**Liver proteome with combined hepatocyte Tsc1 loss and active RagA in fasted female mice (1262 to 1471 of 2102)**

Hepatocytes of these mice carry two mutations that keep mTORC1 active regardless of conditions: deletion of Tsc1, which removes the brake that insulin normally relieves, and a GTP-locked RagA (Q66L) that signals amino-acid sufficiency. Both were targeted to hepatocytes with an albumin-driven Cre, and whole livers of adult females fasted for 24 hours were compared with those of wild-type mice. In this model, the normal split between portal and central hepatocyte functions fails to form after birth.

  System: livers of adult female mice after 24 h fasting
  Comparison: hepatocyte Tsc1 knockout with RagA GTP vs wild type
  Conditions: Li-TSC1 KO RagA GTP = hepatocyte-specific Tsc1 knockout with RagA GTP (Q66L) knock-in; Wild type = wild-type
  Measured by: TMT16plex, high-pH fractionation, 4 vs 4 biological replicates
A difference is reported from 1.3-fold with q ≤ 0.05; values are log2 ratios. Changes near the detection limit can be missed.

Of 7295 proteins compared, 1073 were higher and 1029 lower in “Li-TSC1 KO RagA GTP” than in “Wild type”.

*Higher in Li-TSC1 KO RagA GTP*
Serpind1 (Heparin cofactor 2) [P49182]: +0.5, 4/4 agree, q=2e-05; Ubl4a (Ubiquitin-like protein 4A) [P21126]: +0.5, 4/4 agree, q=9e-06; Arpp19 (cAMP-regulated phosphoprotein 19) [P56212]: +0.5, 4/4 agree, q=4e-05; Ikbke (Inhibitor of nuclear factor kappa-B kinase subunit epsilon) [Q9R0T8]: +0.5, 4/4 agree, q=1e-05; Aplf (Aprataxin and PNK-like factor) [Q9D842]: +0.5, 4/4 agree, q=2e-05; Ecel1 (Endothelin-converting enzyme-like 1) [Q9JMI0]: +0.5, 4/4 agree, q=0.002; Vamp7 (Vesicle-associated membrane protein 7) [P70280]: +0.5, 4/4 agree, q=0.007; Trappc1 (Trafficking protein particle complex subunit 1) [Q5NCF2]: +0.5, 4/4 agree, q=2e-06; Ang (Angiogenin) [P21570]: +0.5, 4/4 agree, q=3e-05; Shtn1 (Shootin-1) [Q8K2Q9]: +0.5, 4/4 agree, q=6e-07; Dbnl (Drebrin-like protein) [Q62418]: +0.5, 4/4 agree, q=8e-07; Wasf2 (Actin-binding protein WASF2) [Q8BH43]: +0.5, 4/4 agree, q=2e-06; Coq8b (Atypical kinase COQ8B, mitochondrial) [Q566J8]: +0.5, 4/4 agree, q=3e-05; Nid1 (Nidogen-1) [P10493]: +0.5, 4/4 agree, q=0.0005; Tdrd7 (Tudor domain-containing protein 7) [Q8K1H1]: +0.5, 4/4 agree, q=1e-06; Msmo1 (Methylsterol monooxygenase 1) [Q9CRA4]: +0.5, 4/4 agree, q=0.004; Rnaseh2c (Ribonuclease H2 subunit C) [Q9CQ18]: +0.5, 4/4 agree, q=3e-06; Nufip2 (FMR1-interacting protein NUFIP2) [Q5F2E7]: +0.5, 4/4 agree, q=6e-07; Vwa5a (von Willebrand factor A domain-containing protein 5A) [Q99KC8]: +0.5, 4/4 agree, q=6e-07; Cotl1 (Coactosin-like protein) [Q9CQI6]: +0.5, 4/4 agree, q=2e-06; Rarres2 (Retinoic acid receptor responder protein 2) [Q9DD06]: +0.5, 4/4 agree, q=0.006; Prrc2a (Protein PRRC2A) [Q7TSC1]: +0.5, 4/4 agree, q=1e-06; Pign (GPI ethanolamine phosphate transferase 1) [Q9R1S3]: +0.5, 4/4 agree, q=0.0001; Vps37c (Vacuolar protein sorting-associated protein 37C) [Q8R105]: +0.5, 4/4 agree, q=9e-06.
Setd7 (Histone-lysine N-methyltransferase SETD7) [Q8VHL1]: +0.5, 4/4 agree, q=0.0005; Ttc9c (Tetratricopeptide repeat protein 9C) [Q810A3]: +0.5, 4/4 agree, q=0.0009; Tmx2 (Thioredoxin-related transmembrane protein 2) [Q9D710]: +0.5, 4/4 agree, q=6e-05; Snap29 (Synaptosomal-associated protein 29) [Q9ERB0]: +0.5, 4/4 agree, q=1e-05; Acox3 (Peroxisomal acyl-coenzyme A oxidase 3) [Q9EPL9]: +0.5, 4/4 agree, q=1e-06; Igf2r (Cation-independent mannose-6-phosphate receptor) [Q07113]: +0.5, 4/4 agree, q=2e-06; Ccdc43 (Coiled-coil domain-containing protein 43) [Q9CR29]: +0.5, 4/4 agree, q=5e-06; Stap2 (Signal-transducing adaptor protein 2) [Q8R0L1]: +0.5, 4/4 agree, q=8e-05; Ppil3 (Peptidyl-prolyl cis-trans isomerase-like 3) [Q9D6L8]: +0.5, 4/4 agree, q=0.004; Otc (Ornithine transcarbamylase, mitochondrial) [P11725]: +0.5, 4/4 agree, q=0.0001; Ywhaz (14-3-3 protein zeta/delta) [P63101]: +0.5, 4/4 agree, q=2e-06; Ifi211 (Interferon-activable protein 211) [P0DOV1]: +0.5, 4/4 agree, q=0.0005; Pdlim1 (PDZ and LIM domain protein 1) [O70400]: +0.5, 4/4 agree, q=9e-06; Tmod3 (Tropomodulin-3) [Q9JHJ0]: +0.5, 4/4 agree, q=6e-07; Atp6v1h (V-type proton ATPase subunit H) [Q8BVE3]: +0.5, 4/4 agree, q=2e-06; Marcks (Myristoylated alanine-rich C-kinase substrate) [P26645]: +0.5, 4/4 agree, q=4e-05; Avl9 (Late secretory pathway protein AVL9 homolog) [Q80U56]: +0.5, 4/4 agree, q=0.0001; Pdlim7 (PDZ and LIM domain protein 7) [Q3TJD7]: +0.5, 4/4 agree, q=3e-05; Manea (Glycoprotein endo-alpha-1,2-mannosidase) [Q6NXH2]: +0.5, 4/4 agree, q=2e-05; Ralbp1 (RalA-binding protein 1) [Q62172]: +0.5, 4/4 agree, q=2e-05; Gsk3b (Glycogen synthase kinase-3 beta) [Q9WV60]: +0.5, 4/4 agree, q=1e-05; Arfgap1 (ADP-ribosylation factor GTPase-activating protein 1) [Q9EPJ9]: +0.5, 4/4 agree, q=4e-06; Fabp4 (Fatty acid-binding protein, adipocyte) [P04117]: +0.5, 4/4 agree, q=2e-05; Pfdn4 (Prefoldin subunit 4) [Q3UWL8]: +0.5, 4/4 agree, q=2e-06.
Cth (Cystathionine gamma-lyase) [Q8VCN5]: +0.5, 4/4 agree, q=0.002; Golgb1 (Golgin B1) [E9PVZ8]: +0.5, 4/4 agree, q=1e-06; Ctps1 (CTP synthase 1) [P70698]: +0.5, 4/4 agree, q=1e-06; Cyba (Cytochrome b-245 light chain) [Q61462]: +0.5, 4/4 agree, q=0.0002; Eef1g (Elongation factor 1-gamma) [Q9D8N0]: +0.5, 4/4 agree, q=5e-06; Fhip1b (FHF complex subunit HOOK-interacting protein 1B) [Q3U2I3]: +0.5, 4/4 agree, q=1e-06; Cetn3 (Centrin-3) [O35648]: +0.5, 4/4 agree, q=3e-05; Anxa7 (Annexin A7) [Q07076]: +0.5, 4/4 agree, q=7e-07; Niban2 (Protein Niban 2) [Q8R1F1]: +0.5, 4/4 agree, q=3e-05; Fn1 (Fibronectin) [P11276]: +0.5, 4/4 agree, q=0.0006; Arhgap25 (Rho GTPase-activating protein 25) [Q8BYW1]: +0.5, 4/4 agree, q=0.0001; Metap2 (Methionine aminopeptidase 2) [O08663]: +0.5, 4/4 agree, q=3e-06; Znrf2 (E3 ubiquitin-protein ligase ZNRF2) [Q71FD5]: +0.5, 4/4 agree, q=3e-05; Pin4 (Peptidyl-prolyl cis-trans isomerase NIMA-interacting 4) [Q9CWW6]: +0.5, 4/4 agree, q=5e-06; Bag3 (BAG family molecular chaperone regulator 3) [Q9JLV1]: +0.5, 4/4 agree, q=0.0002; Arf4 (ADP-ribosylation factor 4) [P61750]: +0.5, 4/4 agree, q=2e-06; Extl3 (Exostosin-like 3) [Q9WVL6]: +0.5, 4/4 agree, q=4e-05; Adh4 (All-trans-retinol dehydrogenase [NAD(+)] ADH4) [Q9QYY9]: +0.5, 4/4 agree, q=0.02; Erlin1 (Erlin-1) [Q91X78]: +0.5, 4/4 agree, q=2e-06; Kif3a (Kinesin-like protein KIF3A) [P28741]: +0.5, 4/4 agree, q=3e-05; Frmd4b (FERM domain-containing protein 4B) [Q920B0]: +0.5, 4/4 agree, q=0.0007; Arl3 (ADP-ribosylation factor-like protein 3) [Q9WUL7]: +0.5, 4/4 agree, q=3e-05; Evi5 (Ecotropic viral integration site 5) [E9PWR7]: +0.5, 4/4 agree, q=1e-06; Madd (MAP kinase-activating death domain protein) [Q80U28]: +0.5, 4/4 agree, q=9e-05.
B4galt5 (Beta-1,4-galactosyltransferase 5) [Q9JMK0]: +0.5, 4/4 agree, q=4e-05; Cxadr (Coxsackievirus and adenovirus receptor homolog) [P97792]: +0.5, 4/4 agree, q=1e-05; Fgl1 (Fibrinogen-like protein 1) [Q71KU9]: +0.5, 4/4 agree, q=0.001; Prkcd (Protein kinase C delta type) [P28867]: +0.5, 4/4 agree, q=2e-06; Aldh1a2 (Retinal dehydrogenase 2) [Q62148]: +0.5, 4/4 agree, q=0.002; Fcgr1 (High affinity immunoglobulin gamma Fc receptor I) [P26151]: +0.5, 4/4 agree, q=4e-05; Plekha3 (Pleckstrin homology domain-containing family A member 3) [Q9ERS4]: +0.5, 4/4 agree, q=3e-05; Rufy1 (RUN and FYVE domain-containing protein 1) [Q8BIJ7]: +0.5, 4/4 agree, q=2e-06; Pcm1 (Pericentriolar material 1 protein) [Q9R0L6]: +0.5, 4/4 agree, q=1e-05; Ifit1 (Antiviral innate immune response effector IFIT1) [Q64282]: +0.5, 4/4 agree, q=0.005; Ubap2l (Ubiquitin-associated protein 2-like) [Q80X50]: +0.5, 4/4 agree, q=2e-06; Msto1 (Protein misato homolog 1) [Q2YDW2]: +0.5, 4/4 agree, q=3e-06; Cep170b (Centrosomal protein of 170 kDa protein B) [Q80U49]: +0.5, 4/4 agree, q=1e-06; Tmed2 (Transmembrane emp24 domain-containing protein 2) [Q9R0Q3]: +0.5, 4/4 agree, q=9e-07; Idi1 (Isopentenyl-diphosphate Delta-isomerase 1) [P58044]: +0.5, 4/4 agree, q=0.002; Tubb5 (Tubulin beta-5 chain) [P99024]: +0.5, 4/4 agree, q=4e-05; Srgap2 (SLIT-ROBO Rho GTPase-activating protein 2) [Q91Z67]: +0.5, 4/4 agree, q=8e-06; Eif2b2 (Translation initiation factor eIF2B subunit beta) [Q99LD9]: +0.5, 4/4 agree, q=1e-06; Pgm2 (Phosphopentomutase) [Q7TSV4]: +0.5, 4/4 agree, q=2e-05; G3bp2 (Ras GTPase-activating protein-binding protein 2) [P97379]: +0.5, 4/4 agree, q=4e-06; Mroh1 (Maestro heat-like repeat-containing protein family member 1) [E0CZ22]: +0.5, 4/4 agree, q=5e-05; Etnppl (Ethanolamine-phosphate phospho-lyase) [Q8BWU8]: +0.5, 4/4 agree, q=0.0008; Gfpt1 (Glutamine--fructose-6-phosphate aminotransferase [isomerizing] 1) [P47856]: +0.5, 4/4 agree, q=5e-05; Gmfb (Glia maturation factor beta) [Q9CQI3]: +0.5, 4/4 agree, q=7e-06.
Fmnl1 (Formin-like protein 1) [Q9JL26]: +0.5, 4/4 agree, q=5e-05; Lin7c (Protein lin-7 homolog C) [O88952]: +0.5, 4/4 agree, q=2e-05; Gch1 (GTP cyclohydrolase 1) [Q05915]: +0.5, 4/4 agree, q=9e-05; Igf2bp2 (Insulin-like growth factor 2 mRNA-binding protein 2) [Q5SF07]: +0.5, 4/4 agree, q=0.0005; Serpinb9 (Leukocyte elastase inhibitor) [O08797]: +0.5, 4/4 agree, q=2e-05; Lama4 (Laminin subunit alpha-4) [P97927]: +0.5, 4/4 agree, q=2e-05; Sash3 (SAM and SH3 domain-containing protein 3) [Q8K352]: +0.5, 4/4 agree, q=0.0001; Fgb (Fibrinogen beta chain) [Q8K0E8]: +0.5, 4/4 agree, q=4e-05; Capns1 (Calpain small subunit 1) [O88456]: +0.5, 4/4 agree, q=3e-06; Ccdc25 (Coiled-coil domain-containing protein 25) [Q78PG9]: +0.5, 4/4 agree, q=7e-06.

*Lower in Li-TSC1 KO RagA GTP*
Acsl5 (Long-chain-fatty-acid--CoA ligase 5) [Q8JZR0]: -0.5, 4/4 agree, q=2e-06; Plvap (Plasmalemma vesicle-associated protein) [Q91VC4]: -0.5, 4/4 agree, q=1e-05; Sardh (Sarcosine dehydrogenase, mitochondrial) [Q99LB7]: -0.5, 4/4 agree, q=2e-05; Mtrf1l (Peptide chain release factor 1-like, mitochondrial) [Q8BJU9]: -0.5, 4/4 agree, q=0.0004; Gfm1 (Elongation factor G, mitochondrial) [Q8K0D5]: -0.5, 4/4 agree, q=6e-06; Wrnip1 (ATPase WRNIP1) [Q91XU0]: -0.5, 4/4 agree, q=2e-06; Usp33 (Ubiquitin carboxyl-terminal hydrolase 33) [Q8R5K2]: -0.5, 4/4 agree, q=4e-06; Cdk17/Cdk16 (Cyclin-dependent kinase 17) [Q8K0D0]: -0.5, 4/4 agree, q=0.0001; Ddo (D-aspartate oxidase) [Q922Z0]: -0.5, 4/4 agree, q=0.003; Pex16 (Peroxisomal membrane protein PEX16) [Q91XC9]: -0.5, 4/4 agree, q=8e-06; Tlcd2 (TLC domain-containing protein 2) [Q8VC26]: -0.5, 4/4 agree, q=4e-05; Ptprd (Receptor-type tyrosine-protein phosphatase delta) [Q64487]: -0.5, 4/4 agree, q=3e-05; Pex2 (Peroxisome biogenesis factor 2) [Q91YZ5]: -0.5, 4/4 agree, q=8e-05; Phka2 (Phosphorylase b kinase regulatory subunit alpha, liver isoform) [Q8BWJ3]: -0.5, 4/4 agree, q=6e-07; Ddhd2 (Triacylglycerol hydrolase DDHD2) [Q80Y98]: -0.5, 4/4 agree, q=2e-05; Hadh (Hydroxyacyl-coenzyme A dehydrogenase, mitochondrial) [Q61425]: -0.5, 4/4 agree, q=3e-06; Bhmt (Betaine--homocysteine S-methyltransferase 1) [O35490]: -0.5, 4/4 agree, q=0.0005; Deptor (DEP domain-containing mTOR-interacting protein) [Q570Y9]: -0.5, 4/4 agree, q=2e-06; Masp2 (Mannan-binding lectin serine protease 2) [Q91WP0]: -0.5, 4/4 agree, q=2e-05; Cadm3 (Cell adhesion molecule 3) [Q99N28]: -0.5, 4/4 agree, q=0.0002; Hspa12b (Heat shock 70 kDa protein 12B) [Q9CZJ2]: -0.5, 4/4 agree, q=3e-06; Ak4 (Adenylate kinase 4, mitochondrial) [Q9WUR9]: -0.5, 4/4 agree, q=2e-05; Apoc3 (Apolipoprotein C-III) [P33622]: -0.5, 4/4 agree, q=0.03; Phlda1 (Pleckstrin homology-like domain family A member 1) [Q62392]: -0.5, 4/4 agree, q=0.001.
Slc25a45 (Solute carrier family 25 member 45) [Q8CFJ7]: -0.5, 4/4 agree, q=2e-05; Ido2 (Indoleamine 2,3-dioxygenase 2) [Q8R0V5]: -0.5, 4/4 agree, q=1e-05; Slc43a3 (Equilibrative nucleobase transporter 1) [A2AVZ9]: -0.5, 4/4 agree, q=7e-06; Rmdn1 (Regulator of microtubule dynamics protein 1) [Q9DCV4]: -0.5, 4/4 agree, q=2e-06; Ranbp2 (E3 SUMO-protein ligase RanBP2) [Q9ERU9]: -0.5, 4/4 agree, q=5e-07; Flot1 (Flotillin-1) [O08917]: -0.5, 4/4 agree, q=8e-07; Arg1 (Arginase-1) [Q61176]: -0.5, 4/4 agree, q=0.0007; Rab9a (Ras-related protein Rab-9A) [Q9R0M6]: -0.5, 4/4 agree, q=1e-05; Cyp46a1 (Cholesterol 24-hydroxylase) [Q9WVK8]: -0.5, 4/4 agree, q=7e-05; Psmb5 (Proteasome subunit beta type-5) [O55234]: -0.5, 4/4 agree, q=4e-05; Tbx3/Tbx2 (T-box transcription factor TBX3) [P70324]: -0.5, 4/4 agree, q=7e-06; Slc25a21 (Mitochondrial 2-oxodicarboxylate carrier) [Q8BZ09]: -0.5, 4/4 agree, q=3e-05; Neurl4 (Neuralized-like protein 4) [Q5NCX5]: -0.5, 4/4 agree, q=0.0006; Selenoo (Protein adenylyltransferase SelO, mitochondrial) [Q9DBC0]: -0.5, 4/4 agree, q=8e-06; Prkch (Protein kinase C eta type) [P23298]: -0.5, 4/4 agree, q=5e-05; Kalrn (Kalirin) [A2CG49]: -0.5, 4/4 agree, q=9e-06; Cyp2j5 (Cytochrome P450 2J5) [O54749]: -0.5, 4/4 agree, q=4e-05; Sncg (Gamma-synuclein) [Q9Z0F7]: -0.5, 4/4 agree, q=0.04; Fah (Fumarylacetoacetase) [P35505]: -0.5, 4/4 agree, q=1e-06; Atraid (All-trans retinoic acid-induced differentiation factor) [Q6PGD0]: -0.5, 4/4 agree, q=9e-06; Dhrs3 (Short-chain dehydrogenase/reductase 3) [O88876]: -0.5, 4/4 agree, q=6e-05; Fbxo31 (F-box only protein 31) [Q3TQF0]: -0.5, 4/4 agree, q=5e-06; Pbld1 (Phenazine biosynthesis-like domain-containing protein 1) [Q9DCG6]: -0.5, 4/4 agree, q=2e-06; Nmnat3 (Nicotinamide/nicotinic acid mononucleotide adenylyltransferase 3) [Q99JR6]: -0.5, 4/4 agree, q=3e-06.
Galm (Galactose mutarotase) [Q8K157]: -0.5, 4/4 agree, q=0.0001; Nup133 (Nuclear pore complex protein Nup133) [Q8R0G9]: -0.5, 4/4 agree, q=6e-06; Rasgrp2 (RAS guanyl-releasing protein 2) [Q9QUG9]: -0.5, 4/4 agree, q=3e-05; Dffa (DNA fragmentation factor subunit alpha) [O54786]: -0.5, 4/4 agree, q=0.0003; Agxt (Alanine--glyoxylate aminotransferase) [O35423]: -0.5, 4/4 agree, q=8e-05; Abhd14b (Putative protein-lysine deacylase ABHD14B) [Q8VCR7]: -0.5, 4/4 agree, q=2e-06; Glyr1 (Cytokine-like nuclear factor N-PAC) [Q922P9]: -0.5, 4/4 agree, q=0.0005; Scap (Sterol regulatory element-binding protein cleavage-activating protein) [Q6GQT6]: -0.5, 4/4 agree, q=2e-06; Tango2 (Transport and Golgi organization 2 homolog) [P54797]: -0.5, 4/4 agree, q=2e-05; Igf1 (Insulin-like growth factor 1) [P05017]: -0.5, 4/4 agree, q=0.0006; Trap1 (Heat shock protein 75 kDa, mitochondrial) [Q9CQN1]: -0.5, 4/4 agree, q=9e-07; Wdr73 (Integrator complex assembly factor WDR73) [Q9CWR1]: -0.5, 4/4 agree, q=4e-06; Zmynd11 (Zinc finger MYND domain-containing protein 11) [Q8R5C8]: -0.5, 4/4 agree, q=6e-05; Plxnd1 (Plexin-D1) [Q3UH93]: -0.5, 4/4 agree, q=7e-05; Hpn (Serine protease hepsin) [O35453]: -0.5, 4/4 agree, q=1e-05; Plscr4 (Phospholipid scramblase 4) [P58196]: -0.5, 4/4 agree, q=0.002; Asnsd1 (Asparagine synthetase domain-containing protein 1) [Q8BFS9]: -0.5, 4/4 agree, q=0.0005; Fmo4 (Dimethylaniline monooxygenase [N-oxide-forming] 4) [Q8VHG0]: -0.5, 4/4 agree, q=2e-05; Adk (Adenosine kinase) [P55264]: -0.5, 4/4 agree, q=6e-06; Tspan4 (Tetraspanin-4) [Q9DCK3]: -0.5, 4/4 agree, q=2e-05; Bche (Cholinesterase) [Q03311]: -0.5, 4/4 agree, q=1e-06; Cry1 (Cryptochrome-1) [P97784]: -0.5, 4/4 agree, q=4e-05; Arvcf (Splicing regulator ARVCF) [P98203]: -0.5, 4/4 agree, q=2e-06; Luc7l (Putative RNA-binding protein Luc7-like 1) [Q9CYI4]: -0.5, 4/4 agree, q=9e-05.
Hbp1 (HMG box-containing protein 1) [Q8R316]: -0.5, 4/4 agree, q=0.0003; Prpsap2 (Phosphoribosyl pyrophosphate synthase-associated protein 2) [Q8R574]: -0.5, 4/4 agree, q=3e-05; Rbms1/Rbms3 (RNA-binding motif, single-stranded-interacting protein 1) [Q91W59]: -0.5, 4/4 agree, q=4e-05; Ubxn7 (UBX domain-containing protein 7) [Q6P5G6]: -0.5, 4/4 agree, q=4e-05; Q91V76 (Ester hydrolase C11orf54 homolog): -0.5, 4/4 agree, q=1e-06; Fcgrt (IgG receptor FcRn large subunit p51) [Q61559]: -0.5, 4/4 agree, q=2e-06; Scyl3 (Protein-associating with the carboxyl-terminal domain of ezrin) [Q9DBQ7]: -0.5, 4/4 agree, q=3e-05; Lratd2 (LRAT domain containing 1) [D3YXJ5]: -0.5, 4/4 agree, q=9e-05; Aldob (Fructose-bisphosphate aldolase B) [Q91Y97]: -0.5, 4/4 agree, q=3e-05; Alg13 (UDP-N-acetylglucosamine transferase subunit ALG13) [Q9D8C3]: -0.5, 4/4 agree, q=0.0002; Hdhd3 (Haloacid dehalogenase-like hydrolase domain-containing protein 3) [Q9CYW4]: -0.5, 4/4 agree, q=2e-06; Mogs (Mannosyl-oligosaccharide glucosidase) [Q80UM7]: -0.5, 4/4 agree, q=5e-06; Pmpcb (Mitochondrial-processing peptidase subunit beta) [Q9CXT8]: -0.5, 4/4 agree, q=1e-06; Hdac10 (Polyamine deacetylase HDAC10) [Q6P3E7]: -0.5, 4/4 agree, q=1e-06; Arid1b (AT-rich interactive domain-containing protein 1B) [E9Q4N7]: -0.5, 4/4 agree, q=0.0006; Hnrnph3 (Heterogeneous nuclear ribonucleoprotein H3) [D3Z3N4]: -0.5, 4/4 agree, q=5e-05; Stxbp3 (Syntaxin-binding protein 3) [Q60770]: -0.5, 4/4 agree, q=1e-06; Nfia (Nuclear factor 1 A-type) [Q02780]: -0.5, 4/4 agree, q=1e-06; Nsmce3 (Non-structural maintenance of chromosomes element 3 homolog) [Q9CPR8]: -0.5, 4/4 agree, q=7e-06; Tln2 (Talin-2) [Q71LX4]: -0.5, 4/4 agree, q=2e-06; Cyp2c50 (Cytochrome P450 2C50) [Q91X77]: -0.5, 4/4 agree, q=4e-05; Slc38a4 (Sodium-coupled neutral amino acid transporter 4) [Q8R1S9]: -0.5, 4/4 agree, q=0.02; Esrp2 (Epithelial splicing regulatory protein 2) [Q8K0G8]: -0.5, 4/4 agree, q=1e-05; Golt1a (Vesicle transport protein GOT1A) [Q9DCQ3]: -0.5, 4/4 agree, q=9e-06.
Myo15a (Unconventional myosin-XV) [Q9QZZ4]: -0.5, 4/4 agree, q=0.02; Hsd3b3/Hsd3b6 (3 beta-hydroxysteroid dehydrogenase/Delta 5-->4-isomerase type 3) [P26150]: -0.5, 4/4 agree, q=7e-05; Zbtb16 (Zinc finger and BTB domain containing 16) [Q3UQ17]: -0.5, 4/4 agree, q=0.0004; Hdac6 (Protein deacetylase HDAC6) [Q9Z2V5]: -0.5, 4/4 agree, q=2e-05; Aadac (Arylacetamide deacetylase) [Q99PG0]: -0.5, 4/4 agree, q=0.0003; Mat1a (S-adenosylmethionine synthase isoform type-1) [Q91X83]: -0.5, 4/4 agree, q=0.0001; Sdhaf2 (Succinate dehydrogenase assembly factor 2, mitochondrial) [Q8C6I2]: -0.5, 4/4 agree, q=8e-05; Kmt2d (Histone-lysine N-methyltransferase 2D) [Q6PDK2]: -0.5, 4/4 agree, q=0.0002.